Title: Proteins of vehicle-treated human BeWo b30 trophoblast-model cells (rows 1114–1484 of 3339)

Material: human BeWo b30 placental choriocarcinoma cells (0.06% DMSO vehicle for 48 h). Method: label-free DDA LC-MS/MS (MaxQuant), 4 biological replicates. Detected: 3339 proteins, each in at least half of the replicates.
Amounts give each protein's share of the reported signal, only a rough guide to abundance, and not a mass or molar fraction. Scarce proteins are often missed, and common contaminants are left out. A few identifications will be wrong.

CORO1C (Coronin-1C): 90 ppm; PDHA1 (Pyruvate dehydrogenase E1 component subunit alpha, somatic form, mitochondrial): 90 ppm; SCOC (Short coiled-coil protein): 90 ppm; PUM1 (Pumilio homolog 1): 89 ppm; BAZ1B (Tyrosine-protein kinase BAZ1B): 89 ppm; P4HA2 (Prolyl 4-hydroxylase subunit alpha-2): 89 ppm; PDCL3 (Phosducin-like protein 3): 89 ppm; PRRC2B (Protein PRRC2B): 89 ppm; SPAG7 (Sperm-associated antigen 7): 89 ppm; MAPK1IP1L (MAPK-interacting and spindle-stabilizing protein-like): 89 ppm; INCENP (Inner centromere protein): 89 ppm; IGF2R (Cation-independent mannose-6-phosphate receptor): 89 ppm.
PSMD14 (26S proteasome non-ATPase regulatory subunit 14): 89 ppm; RPS26 (Small ribosomal subunit protein eS26): 89 ppm; SRM (Spermidine synthase): 89 ppm; DHFR (Dihydrofolate reductase): 88 ppm; XAGE2 (X antigen family member 2): 88 ppm; CCAR1 (Cell division cycle and apoptosis regulator protein 1): 88 ppm; TFEB (Transcription factor EB): 88 ppm; DNAJB1 (DnaJ homolog subfamily B member 1): 88 ppm; LRRC1 (Leucine-rich repeat-containing protein 1): 88 ppm; MRPL41 (Large ribosomal subunit protein mL41): 88 ppm; MRPL49 (Large ribosomal subunit protein mL49): 88 ppm; CKS2 (Cyclin-dependent kinases regulatory subunit 2): 88 ppm.
PON2 (Serum paraoxonase/arylesterase 2): 88 ppm; PHF5A (PHD finger-like domain-containing protein 5A): 87 ppm; EPRS1 (Bifunctional glutamate/proline--tRNA ligase): 87 ppm; SORT1 (Sortilin): 87 ppm; PEPD (Xaa-Pro dipeptidase): 87 ppm; PBDC1 (Protein PBDC1): 87 ppm; ITGA5 (Integrin alpha-5): 87 ppm; ARGLU1 (Arginine and glutamate-rich protein 1): 87 ppm; ARHGAP1 (Rho GTPase-activating protein 1): 87 ppm; CCAR2 (Cell cycle and apoptosis regulator protein 2): 86 ppm; PPM1B (Protein phosphatase 1B): 86 ppm; MSX2 (Homeobox protein MSX-2): 86 ppm.
SEC31A (Protein transport protein Sec31A): 86 ppm; RPS13 (Small ribosomal subunit protein uS15): 86 ppm; RUFY1 (RUN and FYVE domain-containing protein 1): 86 ppm; NUBP1 (Cytosolic Fe-S cluster assembly factor NUBP1): 86 ppm; FDX1 (Adrenodoxin, mitochondrial): 86 ppm; EMC7 (Endoplasmic reticulum membrane protein complex subunit 7): 85 ppm; MRPS16 (Small ribosomal subunit protein bS16m): 85 ppm; STAM (Signal transducing adapter molecule 1): 85 ppm; PGM3 (Phosphoacetylglucosamine mutase): 85 ppm; PPIE (Peptidyl-prolyl cis-trans isomerase E): 85 ppm; POLR1C (DNA-directed RNA polymerases I and III subunit RPAC1): 85 ppm; PSMA4 (Proteasome subunit alpha type-4): 85 ppm.
PSMB2 (Proteasome subunit beta type-2): 84 ppm; CHD4 (Chromodomain-helicase-DNA-binding protein 4): 84 ppm; MRPL11 (Large ribosomal subunit protein uL11m): 84 ppm; MRPS31 (Small ribosomal subunit protein mS31): 84 ppm; SAP30BP (SAP30-binding protein): 84 ppm; NUP133 (Nuclear pore complex protein Nup133): 83 ppm; UBQLN2 (Ubiquilin-2): 83 ppm; PDLIM7 (PDZ and LIM domain protein 7): 83 ppm; SF3B6 (Splicing factor 3B subunit 6): 83 ppm; MMTAG2 (Multiple myeloma tumor-associated protein 2): 83 ppm; GSE1 (Genetic suppressor element 1): 83 ppm; PPP2R1B (Serine/threonine-protein phosphatase 2A 65 kDa regulatory subunit A beta isoform): 83 ppm.
UBFD1 (Ubiquitin domain-containing protein UBFD1): 82 ppm; ABI1 (Abl interactor 1): 82 ppm; CTSB (Cathepsin B): 82 ppm; PDLIM5 (PDZ and LIM domain protein 5): 82 ppm; ESD (S-formylglutathione hydrolase): 82 ppm; NFATC2IP (NFATC2-interacting protein): 82 ppm; CREG1 (Protein CREG1): 82 ppm; NDUFS4 (NADH dehydrogenase [ubiquinone] iron-sulfur protein 4, mitochondrial): 82 ppm; YLPM1 (YLP motif-containing protein 1): 81 ppm; NDUFAF2 (NADH dehydrogenase [ubiquinone] 1 alpha subcomplex assembly factor 2): 81 ppm; ARPP19 (cAMP-regulated phosphoprotein 19): 81 ppm; MRPL46 (Large ribosomal subunit protein mL46): 81 ppm.
PITPNB (Phosphatidylinositol transfer protein beta isoform): 81 ppm; LSM4 (U6 snRNA-associated Sm-like protein LSm4): 81 ppm; NUDCD2 (NudC domain-containing protein 2): 81 ppm; CDC42EP4 (Cdc42 effector protein 4): 81 ppm; ACAT1 (Acetyl-CoA acetyltransferase, mitochondrial): 80 ppm; RPS8 (Small ribosomal subunit protein eS8): 80 ppm; RAE1 (mRNA export factor RAE1): 80 ppm; KMT2C (Histone-lysine N-methyltransferase 2C): 80 ppm; GRIPAP1 (GRIP1-associated protein 1): 80 ppm; EPS8L1 (Epidermal growth factor receptor kinase substrate 8-like protein 1): 79 ppm; IKBIP (Inhibitor of nuclear factor kappa-B kinase-interacting protein): 79 ppm; GBP1 (Guanylate-binding protein 1): 79 ppm.
TRIR (Telomerase RNA component interacting RNase): 79 ppm; IGBP1 (Immunoglobulin-binding protein 1): 79 ppm; PPIL4 (Peptidyl-prolyl cis-trans isomerase-like 4): 78 ppm; REXO2 (Oligoribonuclease, mitochondrial): 78 ppm; CPVL (Probable serine carboxypeptidase CPVL): 78 ppm; MRPL58 (Large ribosomal subunit protein mL62): 77 ppm; ATP6V1G1 (V-type proton ATPase subunit G 1): 77 ppm; NCK2 (Cytoplasmic protein NCK2): 77 ppm; GRHL1 (Grainyhead-like protein 1 homolog): 77 ppm; FKBP10 (Peptidyl-prolyl cis-trans isomerase FKBP10): 77 ppm; CDCA8 (Borealin): 77 ppm; KCT2 (Keratinocyte-associated transmembrane protein 2): 77 ppm.
GNG5 (Guanine nucleotide-binding protein G(I)/G(S)/G(O) subunit gamma-5): 76 ppm; UROD (Uroporphyrinogen decarboxylase): 76 ppm; TNPO1 (Transportin-1): 76 ppm; MOB1A (MOB kinase activator 1A): 76 ppm; SUGP1 (SURP and G-patch domain-containing protein 1): 76 ppm; ACLY (ATP-citrate synthase): 76 ppm; TRIM33 (E3 ubiquitin-protein ligase TRIM33): 76 ppm; TDRP (Testis development-related protein): 76 ppm; SULT1A4 (Sulfotransferase 1A4): 76 ppm; TIMM10 (Mitochondrial import inner membrane translocase subunit Tim10): 75 ppm; MPP1 (55 kDa erythrocyte membrane protein): 75 ppm; DIDO1 (Death-inducer obliterator 1): 75 ppm.
CHORDC1 (Cysteine and histidine-rich domain-containing protein 1): 75 ppm; GOLM1 (Golgi membrane protein 1): 74 ppm; SUCLG1 (Succinate--CoA ligase [ADP/GDP-forming] subunit alpha, mitochondrial): 74 ppm; NECTIN4 (Nectin-4): 74 ppm; SCRN1 (Secernin-1): 74 ppm, found in 3 of 4; NT5DC1 (5'-nucleotidase domain-containing protein 1): 74 ppm; TUFT1 (Tuftelin): 73 ppm; RBM14 (RNA-binding protein 14): 73 ppm; PWP1 (Periodic tryptophan protein 1 homolog): 73 ppm; DDB1 (DNA damage-binding protein 1): 73 ppm; TIMM50 (Mitochondrial import inner membrane translocase subunit TIM50): 73 ppm; UGDH (UDP-glucose 6-dehydrogenase): 73 ppm.
RDX (Radixin): 73 ppm; RPN1 (Dolichyl-diphosphooligosaccharide--protein glycosyltransferase subunit 1): 73 ppm; SREK1 (Splicing regulatory glutamine/lysine-rich protein 1): 73 ppm; H1-0 (Histone H1.0): 72 ppm; NUP58 (Nucleoporin p58/p45): 72 ppm; COX6C (Cytochrome c oxidase subunit 6C): 72 ppm; RPL10A (Large ribosomal subunit protein uL1): 72 ppm; HTATSF1 (17S U2 SnRNP complex component HTATSF1): 72 ppm; NUDT9 (ADP-ribose pyrophosphatase, mitochondrial): 72 ppm; CTSZ (Cathepsin Z): 72 ppm; PSMD10 (26S proteasome non-ATPase regulatory subunit 10): 72 ppm; GCLM (Glutamate--cysteine ligase regulatory subunit): 71 ppm.
SEC13 (Protein SEC13 homolog): 71 ppm; AKR1A1 (Aldo-keto reductase family 1 member A1): 71 ppm; SLAIN2 (SLAIN motif-containing protein 2): 71 ppm; PPFIBP1 (Liprin-beta-1): 71 ppm; TBCE (Tubulin-specific chaperone E): 71 ppm; VTI1B (Vesicle transport through interaction with t-SNAREs homolog 1B): 71 ppm; RPS6 (Small ribosomal subunit protein eS6): 70 ppm; LEO1 (RNA polymerase-associated protein LEO1): 70 ppm; UBE2G1 (Ubiquitin-conjugating enzyme E2 G1): 70 ppm; PSME3IP1 (PSME3-interacting protein): 70 ppm; GSTK1 (Glutathione S-transferase kappa 1): 70 ppm; AHSA1 (Activator of 90 kDa heat shock protein ATPase homolog 1): 70 ppm.
CTCF (Transcriptional repressor CTCF): 70 ppm; PFDN4 (Prefoldin subunit 4): 69 ppm; TACC3 (Transforming acidic coiled-coil-containing protein 3): 69 ppm; RACGAP1 (Rac GTPase-activating protein 1): 69 ppm; LAMB2 (Laminin subunit beta-2): 69 ppm; MRPL38 (Large ribosomal subunit protein mL38): 69 ppm; RAB18 (Ras-related protein Rab-18): 69 ppm; SND1 (Staphylococcal nuclease domain-containing protein 1): 69 ppm; INF2 (Inverted formin-2): 68 ppm; CD276 (CD276 antigen): 68 ppm; ABHD11 (sn-1-specific diacylglycerol lipase ABHD11): 68 ppm; SLC1A5 (Neutral amino acid transporter B(0)): 68 ppm.
EEF1E1 (Eukaryotic translation elongation factor 1 epsilon-1): 68 ppm; TARS1 (Threonine--tRNA ligase 1, cytoplasmic): 68 ppm; NOP56 (Nucleolar protein 56): 68 ppm; DNAH10 (Dynein axonemal heavy chain 10): 68 ppm, found in 3 of 4; GOT2 (Aspartate aminotransferase, mitochondrial): 68 ppm; PSMD1 (26S proteasome non-ATPase regulatory subunit 1): 68 ppm; CBFB (Core-binding factor subunit beta): 68 ppm; PMM2 (Phosphomannomutase 2): 68 ppm; SAR1A (Small COPII coat GTPase SAR1A): 67 ppm; HMG20A (High mobility group protein 20A): 67 ppm; CEP170 (Centrosomal protein of 170 kDa): 67 ppm; GOLPH3 (Golgi phosphoprotein 3): 67 ppm.
DNAJA3 (DnaJ homolog subfamily A member 3, mitochondrial): 67 ppm; TIAL1 (Nucleolysin TIAR): 67 ppm; AIP (AH receptor-interacting protein): 66 ppm; SNRPA (U1 small nuclear ribonucleoprotein A): 66 ppm; GTF2I (General transcription factor II-I): 66 ppm; HIBCH (3-hydroxyisobutyryl-CoA hydrolase, mitochondrial): 66 ppm; SNAP29 (Synaptosomal-associated protein 29): 66 ppm; PRPF4 (U4/U6 small nuclear ribonucleoprotein Prp4): 66 ppm; MAP7 (Ensconsin): 66 ppm; POGLUT3 (Protein O-glucosyltransferase 3): 65 ppm; RARS1 (Arginine--tRNA ligase, cytoplasmic): 65 ppm; PPP1R14B (Protein phosphatase 1 regulatory subunit 14B): 65 ppm.
QPRT (Nicotinate-nucleotide pyrophosphorylase [carboxylating]): 65 ppm; TOM1 (Target of Myb1 membrane trafficking protein): 65 ppm; RNF114 (E3 ubiquitin-protein ligase RNF114): 65 ppm; ANKRD35 (Ankyrin repeat domain-containing protein 35): 65 ppm; SRP19 (Signal recognition particle 19 kDa protein): 64 ppm; NUDT1 (Oxidized purine nucleoside triphosphate hydrolase): 64 ppm; Q6ZSR9 (Uncharacterized protein FLJ45252): 64 ppm; RPL10 (Large ribosomal subunit protein uL16): 64 ppm; MYO5C (Unconventional myosin-Vc): 64 ppm; TRA2A (Transformer-2 protein homolog alpha): 64 ppm; SPART (Spartin): 64 ppm; MRPL43 (Large ribosomal subunit protein mL43): 64 ppm.
BCL9L (B-cell CLL/lymphoma 9-like protein): 64 ppm; MRPS22 (Small ribosomal subunit protein mS22): 64 ppm; IWS1 (Protein IWS1 homolog): 64 ppm; MAN2B1 (Lysosomal alpha-mannosidase): 64 ppm; ETFB (Electron transfer flavoprotein subunit beta): 64 ppm; TRIP6 (Thyroid receptor-interacting protein 6): 63 ppm; CLPX (ATP-dependent clpX-like chaperone, mitochondrial): 63 ppm; ARCN1 (Coatomer subunit delta): 63 ppm; NCSTN (Nicastrin): 63 ppm; FTO (Alpha-ketoglutarate-dependent dioxygenase FTO): 63 ppm; BCAP31 (B-cell receptor-associated protein 31): 63 ppm; VASP (Vasodilator-stimulated phosphoprotein): 63 ppm.
AAMP (Angio-associated migratory cell protein): 63 ppm; SPINT1 (Kunitz-type protease inhibitor 1): 63 ppm; MRPS35 (Small ribosomal subunit protein mS35): 63 ppm; ZNF593 (Zinc finger protein 593): 63 ppm; RPL9 (Large ribosomal subunit protein uL6): 63 ppm; CCS (Copper chaperone for superoxide dismutase): 63 ppm; DENR (Density-regulated protein): 63 ppm; EPN1 (Epsin-1): 63 ppm; DNAJB6 (DnaJ homolog subfamily B member 6): 63 ppm; DDOST (Dolichyl-diphosphooligosaccharide--protein glycosyltransferase 48 kDa subunit): 63 ppm; PSMB6 (Proteasome subunit beta type-6): 62 ppm; POLR2C (DNA-directed RNA polymerase II subunit RPB3): 62 ppm.
RRP15 (RRP15-like protein): 62 ppm; SLC25A24 (Mitochondrial adenyl nucleotide antiporter SLC25A24): 62 ppm; BOD1L1 (Biorientation of chromosomes in cell division protein 1-like 1): 62 ppm; RP2 (Protein XRP2): 62 ppm; GATC (Glutamyl-tRNA(Gln) amidotransferase subunit C, mitochondrial): 62 ppm; RBMS1 (RNA-binding motif, single-stranded-interacting protein 1): 62 ppm; CEP43 (Centrosomal protein 43): 62 ppm; PPP6R3 (Serine/threonine-protein phosphatase 6 regulatory subunit 3): 61 ppm; GMPS (GMP synthase [glutamine-hydrolyzing]): 61 ppm; SDHA (Succinate dehydrogenase [ubiquinone] flavoprotein subunit, mitochondrial): 61 ppm; PCM1 (Pericentriolar material 1 protein): 61 ppm; POLR1D (DNA-directed RNA polymerases I and III subunit RPAC2): 61 ppm.
RALA (Ras-related protein Ral-A): 61 ppm; NDUFA7 (NADH dehydrogenase [ubiquinone] 1 alpha subcomplex subunit 7): 61 ppm; PEF1 (Peflin): 61 ppm; MICALL1 (MICAL-like protein 1): 61 ppm; CSE1L (Exportin-2): 61 ppm; NDUFB10 (NADH dehydrogenase [ubiquinone] 1 beta subcomplex subunit 10): 61 ppm; NOSIP (Nitric oxide synthase-interacting protein): 61 ppm; URM1 (Ubiquitin-related modifier 1): 61 ppm; PSMB4 (Proteasome subunit beta type-4): 61 ppm; BCL2L13 (Bcl-2-like protein 13): 61 ppm; CHMP1A (Charged multivesicular body protein 1a): 61 ppm; ITSN1 (Intersectin-1): 61 ppm.
MRPL52 (Large ribosomal subunit protein mL52): 61 ppm; NPTN (Neuroplastin): 61 ppm; TPD52L1 (Tumor protein D53): 60 ppm; MACROH2A1 (Core histone macro-H2A.1): 60 ppm; CCDC88C (Protein Daple): 60 ppm; HGS (Hepatocyte growth factor-regulated tyrosine kinase substrate): 60 ppm; RBM26 (RNA-binding protein 26): 60 ppm; COMMD3 (COMM domain-containing protein 3): 60 ppm; SNX18 (Sorting nexin-18): 60 ppm; RABEP1 (Rab GTPase-binding effector protein 1): 60 ppm; TIMM9 (Mitochondrial import inner membrane translocase subunit Tim9): 60 ppm; CCT7 (T-complex protein 1 subunit eta): 60 ppm.
MRGBP (MRG/MORF4L-binding protein): 60 ppm; DNAH6 (Dynein axonemal heavy chain 6): 60 ppm, found in 3 of 4; ADK (Adenosine kinase): 60 ppm; STX8 (Syntaxin-8): 60 ppm; KPNA3 (Importin subunit alpha-4): 59 ppm; RPL24 (Large ribosomal subunit protein eL24): 59 ppm; ISCA2 (Iron-sulfur cluster assembly 2 homolog, mitochondrial): 59 ppm; ALDH4A1 (Delta-1-pyrroline-5-carboxylate dehydrogenase, mitochondrial): 59 ppm; CRTAP (Cartilage-associated protein): 59 ppm; LSM2 (U6 snRNA-associated Sm-like protein LSm2): 59 ppm; PPP5C (Serine/threonine-protein phosphatase 5): 59 ppm; CHCHD4 (Mitochondrial intermembrane space import and assembly protein 40): 59 ppm.
ZNF638 (Zinc finger protein 638): 58 ppm; MRPL1 (Large ribosomal subunit protein uL1m): 58 ppm; RALY (RNA-binding protein Raly): 58 ppm; SH3BP1 (SH3 domain-binding protein 1): 58 ppm; ALDH1B1 (Aldehyde dehydrogenase X, mitochondrial): 58 ppm; WASHC2A (WASH complex subunit 2A): 58 ppm; DYNLL1 (Dynein light chain 1, cytoplasmic): 58 ppm; C11orf54 (Ester hydrolase C11orf54): 58 ppm; GPKOW (G-patch domain and KOW motifs-containing protein): 58 ppm; PCYT1A (Choline-phosphate cytidylyltransferase A): 58 ppm; ABCF1 (ATP-binding cassette sub-family F member 1): 58 ppm; RAB31 (Ras-related protein Rab-31): 57 ppm.
TCEAL4 (Transcription elongation factor A protein-like 4): 57 ppm; CAB39L (Calcium-binding protein 39-like): 57 ppm; ZC3H4 (Zinc finger CCCH domain-containing protein 4): 57 ppm; THUMPD1 (THUMP domain-containing protein 1): 57 ppm; NGDN (Neuroguidin): 57 ppm; SCAF8 (SR-related and CTD-associated factor 8): 57 ppm; TXNRD1 (Thioredoxin reductase 1, cytoplasmic): 57 ppm; STRN (Striatin): 57 ppm; DYNC1LI2 (Cytoplasmic dynein 1 light intermediate chain 2): 56 ppm; BRD7 (Bromodomain-containing protein 7): 56 ppm; MCMBP (Mini-chromosome maintenance complex-binding protein): 56 ppm; RSU1 (Ras suppressor protein 1): 56 ppm.
PRP4K (Serine/threonine-protein kinase PRP4 homolog): 56 ppm; VRK1 (Serine/threonine-protein kinase VRK1): 56 ppm; SFSWAP (Splicing factor, suppressor of white-apricot homolog): 56 ppm; ZNRD2 (Protein ZNRD2): 56 ppm; HNRNPH2 (Heterogeneous nuclear ribonucleoprotein H2): 56 ppm, found in 3 of 4; EHMT1 (Histone-lysine N-methyltransferase EHMT1): 56 ppm; PAIP1 (Polyadenylate-binding protein-interacting protein 1): 56 ppm; PPL (Periplakin): 56 ppm; WDR77 (Methylosome protein WDR77): 56 ppm; CTNNBL1 (Beta-catenin-like protein 1): 56 ppm; H2AC21 (Histone H2A type 2-B): 55 ppm; NARS1 (Asparagine--tRNA ligase, cytoplasmic): 55 ppm.
MNAT1 (CDK-activating kinase assembly factor MAT1): 55 ppm; EPB41L3 (Band 4.1-like protein 3): 55 ppm; ZMAT2 (Zinc finger matrin-type protein 2): 55 ppm; RPL6 (Large ribosomal subunit protein eL6): 55 ppm; DR1 (Protein Dr1): 55 ppm; BRK1 (Protein BRICK1): 55 ppm; MCM6 (DNA replication licensing factor MCM6): 55 ppm; SCO1 (Protein SCO1 homolog, mitochondrial): 55 ppm; NUP43 (Nucleoporin Nup43): 55 ppm; CEBPA (CCAAT/enhancer-binding protein alpha): 55 ppm; MRE11 (Double-strand break repair protein MRE11): 54 ppm; LTV1 (Protein LTV1 homolog): 54 ppm.
MT-ATP8 (ATP synthase F(0) complex subunit 8): 54 ppm; ESF1 (ESF1 homolog): 54 ppm; H1-10 (Histone H1.10): 54 ppm; LSM6 (U6 snRNA-associated Sm-like protein LSm6): 54 ppm; UBE2D3 (Ubiquitin-conjugating enzyme E2 D3): 54 ppm; LYPLA1 (Acyl-protein thioesterase 1): 53 ppm; CCDC43 (Coiled-coil domain-containing protein 43): 53 ppm; MRPL44 (Large ribosomal subunit protein mL44): 53 ppm; DCUN1D1 (DCN1-like protein 1): 53 ppm; ITPA (Inosine triphosphate pyrophosphatase): 53 ppm; GNB1 (Guanine nucleotide-binding protein G(I)/G(S)/G(T) subunit beta-1): 53 ppm; TRIAP1 (TP53-regulated inhibitor of apoptosis 1): 53 ppm.
METAP1 (Methionine aminopeptidase 1): 53 ppm; CHMP5 (Charged multivesicular body protein 5): 53 ppm; DDI2 (Protein DDI1 homolog 2): 53 ppm; EIF1AD (Probable RNA-binding protein EIF1AD): 52 ppm; NTMT1 (N-terminal Xaa-Pro-Lys N-methyltransferase 1): 52 ppm; CLPP (ATP-dependent Clp protease proteolytic subunit, mitochondrial): 52 ppm; PIP4K2C (Phosphatidylinositol 5-phosphate 4-kinase type-2 gamma): 52 ppm; PRCC (Proline-rich protein PRCC): 52 ppm; NDUFB9 (NADH dehydrogenase [ubiquinone] 1 beta subcomplex subunit 9): 52 ppm; CCDC86 (Coiled-coil domain-containing protein 86): 52 ppm; PHRF1 (PHD and RING finger domain-containing protein 1): 52 ppm; WDHD1 (WD repeat and HMG-box DNA-binding protein 1): 52 ppm.
CLTC (Clathrin heavy chain 1): 52 ppm; UBR7 (Putative E3 ubiquitin-protein ligase UBR7): 52 ppm; GCFC2 (Intron Large complex component GCFC2): 52 ppm, found in 3 of 4; SH3PXD2A (SH3 and PX domain-containing protein 2A): 52 ppm, found in 3 of 4; LEMD2 (LEM domain-containing protein 2): 52 ppm; RTN4 (Reticulon-4): 52 ppm; NELFA (Negative elongation factor A): 51 ppm; MRPL53 (Large ribosomal subunit protein mL53): 51 ppm; CDKN2AIPNL (CDKN2AIP N-terminal-like protein): 51 ppm; AKAP8L (A-kinase anchor protein 8-like): 51 ppm; SYAP1 (Synapse-associated protein 1): 51 ppm; HMBS (Porphobilinogen deaminase): 51 ppm.
ZC3HAV1 (Zinc finger CCCH-type antiviral protein 1): 51 ppm; NUSAP1 (Nucleolar and spindle-associated protein 1): 51 ppm; SURF2 (Surfeit locus protein 2): 51 ppm; RUVBL2 (RuvB-like 2): 51 ppm; NAA50 (N-alpha-acetyltransferase 50): 51 ppm; FAHD2A (Oxaloacetate tautomerase FAHD2A, mitochondrial): 50 ppm; SLC16A1 (Monocarboxylate transporter 1): 50 ppm; RSRC2 (Arginine/serine-rich coiled-coil protein 2): 50 ppm; SYNJ2BP (Synaptojanin-2-binding protein): 50 ppm; MRPL47 (Large ribosomal subunit protein uL29m): 50 ppm; QRICH1 (Transcriptional regulator QRICH1): 50 ppm; PLRG1 (Pleiotropic regulator 1): 50 ppm.
MMUT (Methylmalonyl-CoA mutase, mitochondrial): 50 ppm; DARS1 (Aspartate--tRNA ligase, cytoplasmic): 50 ppm; P3H1 (Prolyl 3-hydroxylase 1): 49 ppm; NECTIN1 (Nectin-1): 49 ppm; SIL1 (Nucleotide exchange factor SIL1): 49 ppm; NPC2 (NPC intracellular cholesterol transporter 2): 49 ppm; MRPS6 (Small ribosomal subunit protein bS6m): 49 ppm; WASF2 (Actin-binding protein WASF2): 49 ppm; MRPS28 (Small ribosomal subunit protein bS1m): 49 ppm; MRPS7 (Small ribosomal subunit protein uS7m): 48 ppm; DDX42 (ATP-dependent RNA helicase DDX42): 48 ppm.